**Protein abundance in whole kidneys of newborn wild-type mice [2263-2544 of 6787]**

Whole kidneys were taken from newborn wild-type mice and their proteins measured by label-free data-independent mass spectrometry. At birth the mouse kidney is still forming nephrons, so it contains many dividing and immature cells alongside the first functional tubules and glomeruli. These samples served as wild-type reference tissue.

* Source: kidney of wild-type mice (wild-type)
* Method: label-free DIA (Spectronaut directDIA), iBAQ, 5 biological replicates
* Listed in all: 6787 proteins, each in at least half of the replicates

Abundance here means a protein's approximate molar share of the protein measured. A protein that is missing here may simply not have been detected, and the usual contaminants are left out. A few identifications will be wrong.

General transcription factor IIE subunit 2 (Gtf2e2): 37 ppm; Peptidyl-prolyl cis-trans isomerase FKBP5 (Fkbp5): 37 ppm; Ras-related protein Rab-12 (Rab12): 37 ppm; Protein O-glucosyltransferase 2 (Poglut2): 37 ppm; Inter-alpha-trypsin inhibitor heavy chain H1 (Itih1): 37 ppm; Transducin beta-like protein 2 (Tbl2): 37 ppm; Nucleoporin NUP188 (Nup188): 37 ppm; Golgi integral membrane protein 4 (Golim4): 37 ppm; DnaJ homolog subfamily A member 3, mitochondrial (Dnaja3): 37 ppm; Probable glutathione peroxidase 8 (Gpx8): 37 ppm; Inositol-3-phosphate synthase 1 (Isyna1): 37 ppm; Chloride intracellular channel protein 5 (Clic5): 37 ppm; Ubiquitin-like modifier-activating enzyme 6 (Uba6): 37 ppm; F-box only protein 22 (Fbxo22): 37 ppm; Protein disulfide-isomerase TMX3 (Tmx3): 37 ppm; Symplekin (Sympk): 37 ppm; Ribonuclease P protein subunit p29 (Pop4): 37 ppm.
Tumor susceptibility gene 101 protein (Tsg101): 37 ppm; Heat shock protein beta-1 (Hspb1): 37 ppm; Selenoprotein F (Selenof): 37 ppm; CDC42 effector protein (Rho GTPase binding) 1 (Cdc42ep1): 37 ppm; ATP-dependent clpX-like chaperone, mitochondrial (Clpx): 37 ppm; Nurim (Nrm): 37 ppm; Splicing factor 3a, subunit 2 (Sf3a2): 37 ppm; Superkiller complex protein 2 (Skic2): 37 ppm; GDP-fucose protein O-fucosyltransferase 1 (Pofut1): 37 ppm; ER membrane protein complex subunit 4 (Emc4): 37 ppm; Glucocorticoid modulatory element-binding protein 2 (Gmeb2): 37 ppm; Serine/threonine-protein phosphatase 2A 56 kDa regulatory subunit gamma isoform (Ppp2r5c): 36 ppm; Transmembrane protein 160 (Tmem160): 36 ppm; Ribosomal RNA small subunit methyltransferase NEP1 (Emg1): 36 ppm; Forkhead box protein K1 (Foxk1): 36 ppm; cAMP-dependent protein kinase type II-beta regulatory subunit (Prkar2b): 36 ppm; Guanine nucleotide-binding protein G(i) subunit alpha-3 (Gnai3): 36 ppm.
Nucleoporin Nup43 (Nup43): 36 ppm; Torsin-1A-interacting protein 1 (Tor1aip1): 36 ppm; Endoplasmic reticulum protein SC65 (P3h4): 36 ppm; Carbonyl reductase [NADPH] 3 (Cbr3): 36 ppm; AP-3 complex subunit mu-1 (Ap3m1): 36 ppm; YTH domain-containing family protein 2 (Ythdf2): 36 ppm; RING finger protein 214 (Rnf214): 36 ppm; Translational activator of cytochrome c oxidase 1 (Taco1): 36 ppm; Anaphase-promoting complex subunit 13 (Anapc13): 36 ppm; Small ribosomal subunit protein mS26 (Mrps26): 36 ppm; Predicted gene 21992 (Gm21992): 36 ppm; KN motif and ankyrin repeat domain-containing protein 2 (Kank2): 36 ppm; Synaptic vesicle membrane protein VAT-1 homolog (Vat1): 36 ppm; Retinol dehydrogenase 16 (Rdh16): 36 ppm; Transcription elongation factor SPT6 (Supt6h): 36 ppm; Neurolysin, mitochondrial (Nln): 36 ppm; Phospholipid phosphatase 3 (Plpp3): 36 ppm.
Alpha-taxilin (Txlna): 36 ppm; GIT ArfGAP 1 (Git1): 36 ppm; Annexin A13 (Anxa13): 36 ppm; tRNA (guanine(6)-N(2))-methyltransferase THUMP3 (Thumpd3): 36 ppm; UPF0690 protein C1orf52 homolog (Q9CWU4): 36 ppm; Splicing factor YJU2 (Yju2): 36 ppm; Methylthioribulose-1-phosphate dehydratase (Apip): 36 ppm; Large ribosomal subunit protein uL15m (Mrpl15): 36 ppm; Cysteine-rich protein 2 (Crip2): 36 ppm; Transmembrane protein 119 (Tmem119): 36 ppm; Nuclear protein localization protein 4 homolog (Nploc4): 36 ppm; Serine/arginine-rich protein specific kinase 2 (Srpk2): 36 ppm; Early endosome antigen 1 (Eea1): 36 ppm; dCTP pyrophosphatase 1 (Dctpp1): 36 ppm; Ergosterol biosynthetic protein 28 homolog (Erg28): 35 ppm; Pyruvate kinase (Pklr): 35 ppm; Protein adenylyltransferase SelO, mitochondrial (Selenoo): 35 ppm.
[F-actin]-monooxygenase MICAL1 (Mical1): 35 ppm; UBX domain-containing protein 6 (Ubxn6): 35 ppm; Serine/threonine-protein kinase A-Raf (Araf): 35 ppm; N-alpha-acetyltransferase 35, NatC auxiliary subunit (Naa35): 35 ppm; Ras-related protein R-Ras (Rras): 35 ppm; AMP deaminase 2 (Ampd2): 35 ppm; Pumilio homolog 1 (Pum1): 35 ppm; Eukaryotic translation initiation factor 4E type 3 (Eif4e3): 35 ppm; Zinc finger HIT domain-containing protein 2 (Znhit2): 35 ppm; GTPase KRas (Kras): 35 ppm; 1-phosphatidylinositol 4,5-bisphosphate phosphodiesterase delta-1 (Plcd1): 35 ppm; Cleavage and polyadenylation specificity factor subunit 1 (Cpsf1): 35 ppm; UDP-glucose 4-epimerase (Gale): 35 ppm; ADP-ribosylhydrolase ARH3 (Adprs): 35 ppm; NudC domain-containing protein 1 (Nudcd1): 35 ppm; Glutamate-rich WD repeat-containing protein 1 (Grwd1): 35 ppm; RNA-binding protein PNO1 (Pno1): 35 ppm.
CTTNBP2 N-terminal-like protein (Cttnbp2nl): 35 ppm; Dual specificity mitogen-activated protein kinase kinase 4 (Map2k4): 35 ppm; Phosphatidylinositol-3,5-bisphosphate 3-phosphatase MTMR2 (Mtmr2): 35 ppm; Sideroflexin-3 (Sfxn3): 35 ppm; Allograft inflammatory factor 1-like (Aif1l): 35 ppm; La-related protein 7 (Larp7): 35 ppm; Endothelial cell-selective adhesion molecule (Esam): 35 ppm; GPI inositol-deacylase (Pgap1): 35 ppm; Bcl-2-like protein 13 (Bcl2l13): 35 ppm; Caveolae-associated protein 2 (Cavin2): 35 ppm; Sorting nexin-27 (Snx27): 35 ppm; Deoxyribonuclease TATDN1 (Tatdn1): 35 ppm; Large ribosomal subunit protein mL50 (Mrpl50): 34 ppm; CCR4-NOT transcription complex subunit 3 (Cnot3): 34 ppm; Signal recognition particle receptor subunit beta (Srprb): 34 ppm; RNA polymerase II subunit A C-terminal domain phosphatase SSU72 (Ssu72): 34 ppm; Collagen alpha-2(I) chain (Col1a2): 34 ppm.
Galactocerebrosidase (Galc): 34 ppm; CWF19-like protein 1 (Cwf19l1): 34 ppm; Mitogen-activated protein kinase 9 (Mapk9): 34 ppm; DNA excision repair protein ERCC-1 (Ercc1): 34 ppm; Sialidase-1 (Neu1): 34 ppm; Tyrosine-protein kinase BAZ1B (Baz1b): 34 ppm; Carbonic anhydrase 5B, mitochondrial (Ca5b): 34 ppm; Endoplasmic reticulum junction formation protein lunapark (Lnpk): 34 ppm; Replication factor C subunit 2 (Rfc2): 34 ppm; PDZ and LIM domain protein 1 (Pdlim1): 34 ppm; D-aminoacyl-tRNA deacylase 1 (Dtd1): 34 ppm; 55 kDa erythrocyte membrane protein (Mpp1): 34 ppm; Eukaryotic translation initiation factor 2B, subunit 3 (Eif2b3): 34 ppm; Beta-galactosidase-1-like protein (Glb1l): 34 ppm; Exosome complex component RRP46 (Exosc5): 34 ppm; WD repeat-containing protein 18 (Wdr18): 34 ppm; COUP transcription factor 2 (Nr2f2): 34 ppm.
Agrin (Agrn): 34 ppm; Sorting nexin-30 (Snx30): 34 ppm; Son DNA binding protein (Son): 34 ppm; Importin subunit alpha-4 (Kpna3): 34 ppm; Protein transport protein Sec61 subunit alpha isoform 2 (Sec61a2): 34 ppm; RNA polymerase-associated protein CTR9 homolog (Ctr9): 34 ppm; SR-related and CTD-associated factor 8 (Scaf8): 34 ppm; Diablo IAP-binding mitochondrial protein (Diablo): 34 ppm; Methionine aminopeptidase 1 (Metap1): 34 ppm; Elongator complex protein 1 (Elp1): 34 ppm; Heat shock 70 kDa protein 12A (Hspa12a): 34 ppm; Phosphofurin acidic cluster sorting protein 1 (Pacs1): 33 ppm; Integrator complex subunit 4 (Ints4): 33 ppm; Eukaryotic translation elongation factor 1 epsilon-1 (Eef1e1): 33 ppm; Smoothelin-like protein 2 (Smtnl2): 33 ppm; Microtubule-actin cross-linking factor 1, isoforms 1/2/3/4 (Macf1): 33 ppm; Ketosamine-3-kinase (Fn3krp): 33 ppm.
Rab5 GDP/GTP exchange factor (Rabgef1): 33 ppm; Receptor tyrosine-protein kinase erbB-2 (Erbb2): 33 ppm; 7SK snRNA methylphosphate capping enzyme (Mepce): 33 ppm; Methylmalonyl-CoA epimerase, mitochondrial (Mcee): 33 ppm; Threonylcarbamoyl-AMP synthase (Yrdc): 33 ppm; Mitochondrial Rho GTPase 2 (Rhot2): 33 ppm; Protein LLP homolog (Llph): 33 ppm; Dual specificity phosphatase 28 (Dusp28): 33 ppm; Junctional adhesion molecule A (F11r): 33 ppm; Serine/threonine-protein phosphatase 5 (Ppp5c): 33 ppm; Syndecan-4 (Sdc4): 33 ppm; Phosphoacetylglucosamine mutase (Pgm3): 33 ppm; BAG family molecular chaperone regulator 3 (Bag3): 33 ppm; CAAX prenyl protease 1 homolog (Zmpste24): 33 ppm; ATP-dependent RNA helicase DDX39A (Ddx39a): 33 ppm; Sec24 related gene family, member B (S. cerevisiae) (Sec24b): 33 ppm; Raftlin (Rftn1): 33 ppm.
Large ribosomal subunit protein mL51 (Mrpl51): 33 ppm; NAD(P)H-hydrate epimerase (Naxe): 33 ppm; Integrin alpha-1 (Itga1): 33 ppm; 182 kDa tankyrase-1-binding protein (Tnks1bp1): 33 ppm; ADP-ribose glycohydrolase OARD1 (Oard1): 33 ppm; U4/U6 small nuclear ribonucleoprotein Prp4 (Prpf4): 33 ppm; Ubiquitin-associated domain-containing protein 2 (Ubac2): 33 ppm; Condensin complex subunit 1 (Ncapd2): 33 ppm; Beta-1,4-galactosyltransferase 1 (B4galt1): 32 ppm; Armadillo repeat-containing X-linked protein 1 (Armcx1): 32 ppm; Kinesin family member 13B (Kif13b): 32 ppm; CCR4-NOT transcription complex subunit 9 (Cnot9): 32 ppm; Structural maintenance of chromosomes flexible hinge domain-containing protein 1 (Smchd1): 32 ppm; Alpha-2-macroglobulin-P (A2m): 32 ppm; Large ribosomal subunit protein bL19m (Mrpl19): 32 ppm; D-dopachrome decarboxylase (Ddt): 32 ppm; Trafficking protein particle complex subunit 4 (Trappc4): 32 ppm.
Calpastatin (Cast): 32 ppm; Endophilin-B2 (Sh3glb2): 32 ppm; Putative phospholipase B-like 2 (Plbd2): 32 ppm; Probable E3 ubiquitin-protein ligase IRF2BPL (Irf2bpl): 32 ppm; RRP12-like protein (Rrp12): 32 ppm; E3 ubiquitin-protein ligase UBR4 (Ubr4): 32 ppm; Complexin-2 (Cplx2): 32 ppm; Methyltransferase HEMK2 (Hemk2): 32 ppm; Large ribosomal subunit protein mL49 (Mrpl49): 32 ppm; Proto-oncogene tyrosine-protein kinase Src (Src): 32 ppm; Actin-histidine N-methyltransferase (Setd3): 32 ppm; Growth factor receptor bound protein 10 (Grb10): 32 ppm; Apolipoprotein C-II (Apoc2): 32 ppm; High mobility group protein 20A (Hmg20a): 32 ppm; Ras-related protein Rab-8B (Rab8b): 32 ppm; Stromal membrane-associated protein 2 (Smap2): 32 ppm; SHC-transforming protein 1 (Shc1): 32 ppm.
Inward rectifier potassium channel 16 (Kcnj16): 32 ppm; DnaJ homolog subfamily B member 4 (Dnajb4): 32 ppm; ATP-dependent 6-phosphofructokinase, muscle type (Pfkm): 32 ppm; GPI-anchor transamidase component PIGT (Pigt): 32 ppm; Engulfment and cell motility protein 2 (Elmo2): 32 ppm; CTP synthase 2 (Ctps2): 32 ppm; THO complex subunit 2 (Thoc2): 32 ppm; Collagen alpha-1(XI) chain (Col11a1): 32 ppm; Eukaryotic peptide chain release factor GTP-binding subunit ERF3A (Gspt1): 31 ppm; TraB domain-containing protein (Trabd): 31 ppm; Ral guanine nucleotide dissociation stimulator-like 3 (Rgl3): 31 ppm; NADH dehydrogenase [ubiquinone] 1 beta subcomplex subunit 7 (Ndufb7): 31 ppm; NADPH:adrenodoxin oxidoreductase, mitochondrial (Fdxr): 31 ppm; Regulation of nuclear pre-mRNA domain-containing protein 1A (Rprd1a): 31 ppm; Serine/threonine-protein kinase 38 (Stk38): 31 ppm; General transcription factor 3C polypeptide 4 (Gtf3c4): 31 ppm; Syntaxin-binding protein 3 (Stxbp3): 31 ppm.
Carboxypeptidase D (Cpd): 31 ppm; Translin-associated protein X (Tsnax): 31 ppm; DIS3-like exonuclease 2 (Dis3l2): 31 ppm; General transcription factor 3C polypeptide 2 (Gtf3c2): 31 ppm; Matrix remodeling-associated protein 8 (Mxra8): 31 ppm; RRP15-like protein (Rrp15): 31 ppm; Erbin (Erbin): 31 ppm; Phosducin-like protein 3 (Pdcl3): 31 ppm; [Pyruvate dehydrogenase (acetyl-transferring)] kinase isozyme 2, mitochondrial (Pdk2): 31 ppm; Ubiquitin carboxyl-terminal hydrolase 15 (Usp15): 31 ppm; Exocyst complex component 3 (Exoc3): 31 ppm; Electron transfer flavoprotein regulatory factor 1 (Etfrf1): 31 ppm; Actin filament-associated protein 1-like 2 (Afap1l2): 31 ppm; Tyrosine-protein phosphatase non-receptor type 2 (Ptpn2): 31 ppm; Carbonic anhydrase 15 (Ca15): 31 ppm; RNA-binding protein 15 (Rbm15): 31 ppm; Dimethylaniline monooxygenase [N-oxide-forming] 2 (Fmo2): 31 ppm.
Exosome complex component RRP4 (Exosc2): 31 ppm; U3 small nucleolar ribonucleoprotein protein IMP4 (Imp4): 31 ppm; Deubiquitinase OTUD6B (Otud6b): 31 ppm; Peroxidasin homolog (Pxdn): 31 ppm; DnaJ homolog subfamily C member 10 (Dnajc10): 31 ppm; GA-binding protein alpha chain (Gabpa): 31 ppm; Prostaglandin reductase 1 (Ptgr1): 31 ppm; Dipeptidyl peptidase 2 (Dpp7): 31 ppm; Transcriptional regulator ATRX (Atrx): 31 ppm; Methyltransferase like 7A1 (Mettl7a1): 31 ppm; Malignant T-cell-amplified sequence 2 (Mcts2): 31 ppm; Uridine diphosphate glucose pyrophosphatase NUDT14 (Nudt14): 31 ppm; Dual specificity mitogen-activated protein kinase kinase 3 (Map2k3): 31 ppm; Homeobox protein cut-like (Cux1): 31 ppm; Phosphoglucomutase-like protein 5 (Pgm5): 30 ppm; Sorbin and SH3 domain containing 2 (Sorbs2): 30 ppm; Leukocyte elastase inhibitor (Serpinb9): 30 ppm.
CXXC-type zinc finger protein 5 (Cxxc5): 30 ppm; Homer protein homolog 3 (Homer3): 30 ppm; Nucleoporin SEH1 (Seh1l): 30 ppm; Collectin-12 (Colec12): 30 ppm; Tyrosine-protein kinase CSK (Csk): 30 ppm; Rho guanine nucleotide exchange factor 7 (Arhgef7): 30 ppm; Charged multivesicular body protein 5 (Chmp5): 30 ppm; Serine/threonine-protein kinase 24 (Stk24): 30 ppm; DNA polymerase delta catalytic subunit (Pold1): 30 ppm; Biogenesis of lysosome-related organelles complex 1 subunit 1 (Bloc1s1): 30 ppm; Extracellular matrix organizing protein FRAS1 (Fras1): 30 ppm; Paralemmin-3 (Palm3): 30 ppm; Nuclear pore complex protein Nup153 (Nup153): 30 ppm; Stromal cell-derived factor 2-like protein 1 (Sdf2l1): 30 ppm; Huntingtin-interacting protein 1 (Hip1): 30 ppm; Diphosphomevalonate decarboxylase (Mvd): 30 ppm; COP9 signalosome complex subunit 3 (Cops3): 30 ppm.
Coxsackievirus and adenovirus receptor homolog (Cxadr): 30 ppm; DENN domain-containing protein 10 (Dennd10): 30 ppm; Mitochondrial import receptor subunit TOM34 (Tomm34): 30 ppm; Exosome complex component RRP45 (Exosc9): 30 ppm; Alkaline phosphatase, tissue-nonspecific isozyme (Alpl): 30 ppm; Transcriptional repressor p66-beta (Gatad2b): 30 ppm; Putative RNA-binding protein 15B (Rbm15b): 30 ppm; Breast cancer metastasis-suppressor 1-like protein (Brms1l): 30 ppm; Rhophilin, Rho GTPase binding protein 1 (Rhpn1): 30 ppm; Glia-derived nexin (Serpine2): 30 ppm; Nucleolar protein 14 (Nop14): 30 ppm; Lysosome membrane protein 2 (Scarb2): 30 ppm; Acetyl-CoA carboxylase 1 (Acaca): 30 ppm; Spartin (Spart): 30 ppm; Condensin complex subunit 2 (Ncaph): 30 ppm; Calmodulin-like protein 4 (Calml4): 30 ppm; Pre-mRNA-splicing factor SYF2 (Syf2): 30 ppm.
RNA polymerase-associated protein RTF1 homolog (Rtf1): 30 ppm; Elongation factor-like GTPase 1 (Efl1): 30 ppm; Aldo-keto reductase family 1, member B10 (aldose reductase) (Akr1b10): 30 ppm; Vacuolar protein sorting-associated protein 28 homolog (Vps28): 30 ppm; Serine/threonine-protein kinase 25 (Stk25): 30 ppm; E3 ubiquitin-protein ligase RING2 (Rnf2): 29 ppm; HEAT repeat-containing protein 1 (Heatr1): 29 ppm; Zinc finger protein 22 (Znf22): 29 ppm; Mitochondrial inner membrane protein OXA1L (Oxa1l): 29 ppm; Vacuolar protein-sorting-associated protein 36 (Vps36): 29 ppm.